Title: Plasmodium falciparum CCR4 domain-containing protein 4, putative (PF3D7_0319200)

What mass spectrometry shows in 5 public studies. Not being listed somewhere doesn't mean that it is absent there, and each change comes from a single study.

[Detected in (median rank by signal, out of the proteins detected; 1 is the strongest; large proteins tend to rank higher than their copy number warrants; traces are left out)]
  stage V gametocytes [rank 870 of 2300 (1 study)]
  gametocytes [rank 2000 of 4300 (1 study)]
  cultured cells [rank 2100 of 3800 (2 studies, 2000 to 2100)]
  cultured cells (Plasmodium falciparum with Homo sapiens) [rank 1700 of 2600 (1 study)]
  asexual blood stage (Plasmodium falciparum with Homo sapiens) [rank 3300 of 5900 (1 study)]